MYT1 Myelin transcription factor 1 in Homo sapiens

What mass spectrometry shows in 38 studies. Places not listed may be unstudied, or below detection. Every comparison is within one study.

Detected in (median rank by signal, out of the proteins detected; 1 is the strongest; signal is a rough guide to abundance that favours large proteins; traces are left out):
iPSC-derived neural cells | #1300 of 8300 (1 study)
iPSC-derived neuronal cells | #2200 of 7600 (1 study)
MAST109 cells | #2800 of 8700 (1 study)
SK-N-BE(2) cells | #2300 of 5600 (1 study)
D283 Med cells | #3100 of 9600 (1 study)
KCNR cells | #3200 of 8700 (1 study)
interventricular septum | #2600 of 5400 (1 study)
pluripotent stem cell-derived neurons | #2400 of 4100 (1 study)
TT cells | #3400 of 8100 (1 study)
neurons | #2900 of 5800 (1 study)
double-positive cells | #2900 of 5800 (1 study)
SK-N-BE(2) cells (Homo sapiens with Human alphaherpesvirus 3) | #2900 of 5600 (1 study)
medulloblastoma | #3500 of 8200 (1 study)
medulloblastoma tumor | #3600 of 8300 (1 study)
PeTa cells | #2400 of 3700 (1 study)
Merkel cell carcinoma xenograft tumor (Homo sapiens with Mus musculus) | #4300 of 11000 (1 study)
SH-SY5Y cells | #3700 of 7500 (5 studies, 3100 to 5000)
Mast97 cells | #4000 of 8700 (1 study)
WaGa cells (Homo sapiens with Merkel cell polyomavirus) | #2800 of 4200 (1 study)
COR-L24 cells | #4200 of 8500 (1 study)
induced neurons | #4100 of 8000 (2 studies, 3600 to 4600)
VCaP cells | #4700 of 7100 (1 study)
iPSC-derived dopaminergic neurons | #5600 of 8800 (1 study)
colorectal tumor | #6700 of 10000 (1 study)

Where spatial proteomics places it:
nucleus | NCI-H727 cells, iNeurons
actin cytoskeleton, cytosol (UniProt gives nucleus) | HEK293 cells

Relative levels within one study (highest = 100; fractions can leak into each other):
TT cells 100, COR-L24 cells 63
fractions of neural stem cells: cytosol 100, whole 69, nucleus 19

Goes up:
14 days of differentiation (PBS) vs undifferentiated, in human neural stem cells differentiated in culture for 14 days vs human neural stem cells in culture: 5.1-fold (n=3)
PHLDA1 silencing vs control shRNA, in human IMR-32 neuroblastoma cells stably transduced with shRNA lentivirus: 1.8-fold (n=5)
Ngn2-induced neurons (18 days) vs hiPSCs, in human hiPSC-derived Ngn2-induced neurons vs human hiPSCs: 10-fold (n=2)
day 7 of neuronal differentiation vs undifferentiated iPSCs, in human KOLF2.1J iPSCs differentiated into neurons in culture: quantified only in day 7 (n=5)
day 10 of neuronal differentiation vs undifferentiated iPSCs, in human KOLF2.1J iPSCs differentiated into neurons in culture: quantified only in day 10 (n=5)
day 14 of neuronal differentiation vs undifferentiated iPSCs, in human KOLF2.1J iPSCs differentiated into neurons in culture: quantified only in day 14 (n=5)
day 21 of neuronal differentiation vs undifferentiated iPSCs, in human KOLF2.1J iPSCs differentiated into neurons in culture: quantified only in day 21 (n=5)
day 28 of neuronal differentiation vs undifferentiated iPSCs, in human KOLF2.1J iPSCs differentiated into neurons in culture: quantified only in day 28 (n=5)
day 5 vs day 0 of doxycycline-induced NGN3 differentiation, in human NGN3-inducible iPSC-derived neurons (NGN3m line) differentiated in culture: quantified only in Day 5 (n=3)
day 5 vs day 3 of doxycycline-induced NGN3 differentiation, in human NGN3-inducible iPSC-derived neurons (NGN3m line) differentiated in culture: quantified only in Day 5 (n=3)
large cell neuroendocrine carcinoma vs adenocarcinoma, in early-stage non-small cell lung cancer tumours: 4.4-fold (n=10)
differentiated vs undifferentiated, wild type, in human SH-SY5Y neuroblastoma cells: 3.8-fold (n=3)
retinoic acid in 10% FBS for 6 days vs undifferentiated, in human SH-SY5Y neuroblastoma cells: 2.1-fold (n=3)
retinoic acid then retinoic acid plus TPA in 10% FBS for 6 days vs undifferentiated, in human SH-SY5Y neuroblastoma cells: 2.4-fold (n=3)
retinoic acid in 3% FBS for 6 days vs undifferentiated, in human SH-SY5Y neuroblastoma cells: 2.8-fold (n=3)
retinoic acid then retinoic acid plus TPA in 3% FBS for 6 days vs undifferentiated, in human SH-SY5Y neuroblastoma cells: 3-fold (n=3)
TBXT-inhibiting DARPin D4 vs control DARPin E3_5, both with IGFBP3 knockout, in human UM-Chor1 chordoma cells expressing Cas9: 1.7-fold (n=3)
TA shRNA knockdown vs wild type (10 days), in human WaGa Merkel cell carcinoma cells: 2.1-fold (n=3)

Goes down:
HSV-1 (MOI 1, 5 days) vs mock infection, in human iPSC-derived (KOLF2.1J) neurons differentiated for 21 days: 1.6-fold (n=3)
day 120 vs day 40 in hSYN1::dTomato+ neurons, in hSYN1::dTomato-positive cells FACS-sorted from telencephalic organoids grown from human H9 dual reporter stem cells: 1.4-fold (n=3)
VZV infection (48 h) vs uninfected, in human SK-N-BE2 neuroblastoma cells: 1.6-fold (n=12)
day 90 vs day 60, in intact dorsal forebrain-enriched telencephalic organoids grown from human H9 embryonic stem cells: 1.4-fold (n=3)

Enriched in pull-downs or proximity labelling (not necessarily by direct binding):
BirA*-LSD1 pull-down vs BirA*-NLS, in streptavidin pull-downs from human HEK293T cells transiently expressing BirA* fusion proteins: quantified only in LSD1 bait (n=3)
BirA*-PHF21A pull-down vs BirA*-NLS, in streptavidin pull-downs from human HEK293T cells transiently expressing BirA* fusion proteins: quantified only in PHF21A bait (n=3)
FOXA1-BioID vs GFP-BioID, in streptavidin pull-downs of BioID fusions from human NCI-H660 cells: quantified only in FOXA1 bait (n=3)
FOXA2-BioID vs GFP-BioID, in streptavidin pull-downs of BioID fusions from human NCI-H660 cells: quantified only in FOXA2 bait (n=3)

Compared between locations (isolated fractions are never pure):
neurites vs somata, wild-type ZNF804A, in Homo sapiens iPSC-derived cortical neurons: 2.8-fold lower (n=5)
nucleus vs whole cell input, in human neural stem cells: 3.4-fold lower (n=4)
nucleus vs cytosol, in human neural stem cells: 5.3-fold lower (n=4)
hSYN1::dTomato+ neurons vs SOX2::EGFP+ progenitors at day 40, in Homo sapiens: 2.1-fold higher (n=3)